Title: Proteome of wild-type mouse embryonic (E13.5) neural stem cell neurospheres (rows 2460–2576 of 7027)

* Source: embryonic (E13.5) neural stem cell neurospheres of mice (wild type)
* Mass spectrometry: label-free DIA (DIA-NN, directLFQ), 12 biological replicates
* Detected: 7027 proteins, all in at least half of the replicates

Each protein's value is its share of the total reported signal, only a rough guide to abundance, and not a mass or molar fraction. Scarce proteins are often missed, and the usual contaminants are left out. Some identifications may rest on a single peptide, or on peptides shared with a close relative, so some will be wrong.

rank	gene	abundance (ppm)
2460	Os9	49
2461	Sec62	49
2462	Slc1a2	49
2463	Mrps10	49
2464	Msto1	49
2465	Adgrg1	49
2466	Ncor2	49
2467	Carm1	49
2468	Sbf1	49
2469	Setd7	49
2470	Thada	49
2471	Ctsc	49
2472	Rmdn1	49
2473	Ahctf1	49
2474	Nt5c3b	49
2475	Vasp	49
2476	Bola2	49
2477	Srp14	49
2478	Mcts2/Mcts1	49
2479	Exoc6b	49
2480	Ube2z	49
2481	Stat1	49
2482	Tnrc6b	49
2483	Cdv3	49
2484	Akap8	49
2485	Soat1	49
2486	Lnpk	49
2487	Smpd2	49
2488	Plgrkt	49
2489	Fam91a1	48
2490	Rrp1b	48
2491	Cpsf7	48
2492	Ctc1	48
2493	Gnpat	48
2494	Golga3	48
2495	Nmt2	48
2496	Ep400	48
2497	Rab22a/Rab31	48
2498	Dynlt1	48
2499	Nip7	48
2500	Utp6	48
2501	Ppfia1	48
2502	M6pr	48
2503	Nub1	48
2504	Septin6	48
2505	Camk2d	48
2506	Ndufaf1	48
2507	Trim33	48
2508	Trappc8	48
2509	Acp6	48
2510	Anapc4	48
2511	Mbd3	48
2512	Ctps2	48
2513	Csrp1	48
2514	Ap3s1	48
2515	Gabpa	48
2516	Slitrk2	47
2517	Rrm2	47
2518	Gtf2e2	47
2519	Hdgfl3	47
2520	Nup37	47
2521	Syn1	47
2522	Mdc1	47
2523	Wdr33	47
2524	Eif2b4	47
2525	Ccdc25	47
2526	Ago1	47
2527	Arpc5l	47
2528	Dmd	47
2529	Atp8a1	47
2530	Rps6ka5	47
2531	Cst3	47
2532	Ldlr	47
2533	Exoc8	47
2534	Tnr	47
2535	Sms	47
2536	Dpp8	47
2537	Armc1	47
2538	Mettl3	47
2539	Ints7	47
2540	Cdc73	47
2541	Ptgr1	47
2542	Bmp1	46
2543	Rrp7a	46
2544	Prkcq	46
2545	Mvb12b	46
2546	Acsl4	46
2547	Igsf8	46
2548	Abtb2	46
2549	Vamp3/Vamp2	46
2550	Gmppb	46
2551	Wdr48	46
2552	Cfdp1	46
2553	Gpm6b	46
2554	Kif3a	46
2555	Cdk2	46
2556	Slc12a9	46
2557	Atg3	46
2558	Cdc42bpb	46
2559	Fbxo2	46
2560	Spats2l	46
2561	Ppp4r3a	46
2562	Auh	46
2563	Gpc4	46
2564	Heatr3	46
2565	Wdr77	46
2566	Gtf3c5	46
2567	Adam10	46
2568	Nqo2	46
2569	Gatad2a	46
2570	Mkln1	46
2571	Gdap1l1	46
2572	Basp1	46
2573	Ago2	46
2574	Nudt2	46
2575	Ppp3cb/Ppp3ca	46
2576	Sec13	45